rs23 – 40S ribosomal protein S23 in Salmo salar

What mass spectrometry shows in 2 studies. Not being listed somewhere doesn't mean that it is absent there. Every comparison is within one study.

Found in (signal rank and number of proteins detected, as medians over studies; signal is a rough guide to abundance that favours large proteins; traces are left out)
- pituitary gland: #320 of 9400 (1 study)
- skin mucus: #270 of 860 (1 study)
- telencephalon: #1000 of 9700 (1 study)
- optic tectum: #2000 of 9400 (1 study)
- cerebellum: #2800 of 9300 (1 study)
- medulla oblongata: #5200 of 9100 (1 study)